# Anxa1 Annexin A1, Rattus norvegicus

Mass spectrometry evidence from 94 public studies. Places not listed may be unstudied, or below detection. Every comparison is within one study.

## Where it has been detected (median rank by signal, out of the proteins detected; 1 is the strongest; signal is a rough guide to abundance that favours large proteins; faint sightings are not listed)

astrocytes; #6 of 2200 (2 studies, 5 to 7)
NR8383 cells; #15 of 3700 (2 studies, 9 to 21)
NR8383 macrophages; #9 of 1300 (1 study)
cardiac fibroblasts; #26 of 2800 (1 study)
bronchoalveolar lavage fluid; #20 of 470 (1 study)
glomerulus; #73 of 6200 (1 study)
C6 cells; #34 of 1100 (2 studies, 30 to 39)
lung; #78 of 5100 (3 studies, 63 to 140)
prostate; #69 of 3900 (1 study)
cochlea; #66 of 2000 (1 study)
RCS cells; #86 of 3400 (1 study)
biotube graft; #63 of 1600 (1 study)
bone marrow mesenchymal stromal cells; #150 of 7300 (1 study)
Sertoli cells; #120 of 4400 (1 study)
cardiomyocyte-neuron co-culture; #99 of 2500 (1 study)
skin; #57 of 780 (1 study)
tendon; #35 of 220 (1 study)
thymus; #150 of 3800 (1 study)
right atrium; #220 of 5700 (1 study)
left atrium; #230 of 5600 (1 study)
R28 cells; #200 of 4200 (1 study)
spleen; #170 of 2600 (1 study)
colon; #140 of 1800 (1 study)
periodontal ligament; #49 of 190 (1 study)
cardiomyocytes; #220 of 3500 (4 studies, 60 to 340)
kidney tubules; #400 of 5900 (1 study)
ovary; #300 of 2400 (1 study)
left ventricle; #480 of 5400 (1 study)
right ventricle; #410 of 3200 (2 studies, 380 to 440)
kidney; #480 of 4000 (6 studies, 270 to 580)
neurointermediate lobe of pituitary; #700 of 7400 (2 studies, 440 to 960)
gastrocnemius muscle; #210 of 400 (1 study)
heart left ventricle; #650 of 3300 (4 studies, 420 to 830)
atrial cardiomyocytes; #750 of 4400 (1 study)
skeletal muscle; #600 of 2600 (2 studies, 600 to 610)
heart ventricle; #570 of 2100 (1 study)
ependymal cells; #420 of 1100 (1 study)
heart; #640 of 2100 (13 studies, middle half 490 to 700)
urine; #630 of 1900 (1 study)
trigeminal ganglion; #1100 of 4800 (1 study)
heart primordium; #1500 of 7200 (1 study)
primitive heart tube; #1500 of 7100 (1 study)
muscle; #740 of 1400 (1 study)
testis; #1100 of 3000 (4 studies, 550 to 2000)
cultured neuronal cells; #1700 of 6300 (1 study)
plantaris muscle; #740 of 1100 (1 study)
liver; #1300 of 3400 (11 studies, middle half 940 to 1500)
cerebral cortex; #1400 of 3900 (1 study)
spinal cord; #1900 of 5500 (4 studies, 1200 to 2600)
blood; #950 of 1400 (1 study)
submandibular gland; #1800 of 4700 (1 study)
cortical neurons; #1800 of 4700 (1 study)
oligodendrocyte precursor cells; #1600 of 3400 (1 study)
spermatids; #2100 of 4200 (1 study)
lateral septum; #2200 of 3800 (1 study)
brain; #2300 of 3700 (4 studies, 1900 to 3400)
frontal cortex; #2900 of 5800 (2 studies, 2700 to 3100)
hippocampus; #3300 of 6800 (4 studies, 2200 to 4300)
nucleus accumbens; #3300 of 5900 (2 studies, 2900 to 3600)

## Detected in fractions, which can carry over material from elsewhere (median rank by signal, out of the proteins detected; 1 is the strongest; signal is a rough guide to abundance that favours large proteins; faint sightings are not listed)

NR8383 cells, culture medium; #7 of 450 (1 study)
NR8383 macrophages, culture medium; #18 of 540 (1 study)
C6 cells, culture medium; #89 of 630 (1 study)
L6 myoblasts, membranes; #300 of 6200 (1 study)
cardiomyocytes, membranes and myofilaments; #320 of 1500 (1 study)
right ventricle, mitochondria; #550 of 2500 (1 study)

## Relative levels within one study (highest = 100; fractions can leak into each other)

right atrium 100, left atrium 90, right ventricle 55, left ventricle 42
lung 100, spleen 53, kidney 35, heart 14, down to brain 1
lung 100, kidney 37, skeletal muscle 23, testis 5

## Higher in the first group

hypoxia-ischemia with placebo vs sham surgery — right brain hemisphere of postnatal day 7 Wistar rat pups — 2.3× (n=12)
MCAO with 7 days reperfusion vs sham — right cerebral cortex of adult rats — 2.6× (n=4)
MCAO with 14 days reperfusion vs sham — right cerebral cortex of adult rats — 3× (n=4)
myocardial infarction vs sham operation, 15 days after operation — heart tissue of rats — 3.1× (n=3)
15 days vs day of myocardial infarction, untreated — heart tissue of rats — 1.7× (n=3)
4 h after 13.5 min ischemia-reperfusion vs early time point, without preconditioning — left ventricular myocardium of adult male Sprague-Dawley rats — 1.5× (n=8)
NHE6 knockout vs wild type — hippocampus of 8.5-month-old male rats — 4.9× (n=7)
Tbx18 transduction vs GFP transduction — neonatal rat ventricular myocytes in culture — 2.3× (n=5)
spinal cord injury vs sham-operated control — T10 spinal cord tissue of adult female rats — 4.2× (n=3)

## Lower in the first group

angiotumoroid (tumor cells plus microvascular fragments) vs microvascular fragment spheroid — angiotumoroids of primary rat breast tumor cells co-cultured with adipose-derived microvascular fragments in low-attachment culture vs spheroids of rat adipose-derived microvascular fragments grown in low-attachment culture — 1.8× (n=4)
bile acid diet (1% w/w, 10 days) vs control diet — colonic epithelial cells isolated from male Wistar Munich rats — 1.4× (n=5)

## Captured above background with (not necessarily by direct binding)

Cypher-BioID2 pull-down vs BioID2 alone — streptavidin pull-downs of biotinylated proteins from neonatal rat ventricular cardiomyocytes expressing BioID2 — 4.3× (n=3)

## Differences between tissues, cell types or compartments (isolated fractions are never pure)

C6 glioma cells vs astrocytes — Rattus norvegicus — 3× lower (n=11)
cardiac fibroblasts vs cardiomyocytes — Rattus norvegicus — 2× higher (n=3)
defect callus with scaffold vs contralateral bone, diabetic rats, 21 days — femoral bone tissue of rats — 1.5× lower (n=4)
kidney vs lung — Rattus norvegicus — 2.6× lower (n=8, technical repeats)
kidney vs liver — Rattus norvegicus — 4.2× higher (n=3)
tubules vs glomeruli, after ex vivo perifusion — Rattus norvegicus — 4.1× lower (n=3)
left atrium vs left ventricle — heart tissue of rats — 2.1× higher (n=3)
liver vs brain — Rattus norvegicus — 2.9× higher (n=8, technical repeats)
lung vs kidney — Rattus norvegicus — 2.6× higher (n=4)
skeletal muscle vs liver, both fresh frozen — Rattus norvegicus — 3.4× higher (n=4)
right atrium vs right ventricle — heart tissue of rats — 1.7× higher (n=3)
testis vs liver, both fresh frozen — Rattus norvegicus — 1.5× higher (n=4)
testis vs kidney — Rattus norvegicus — 6.6× lower (n=4)

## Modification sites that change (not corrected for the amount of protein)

S37 phosphorylation (P07150): aripiprazole vs untreated — differentiated rat L6 myotubes — quantified only in aripiprazole (n=4)
S37 phosphorylation (P07150): hyperosmotic stress vs untreated — differentiated rat L6 myotubes — 2.1× higher (n=3)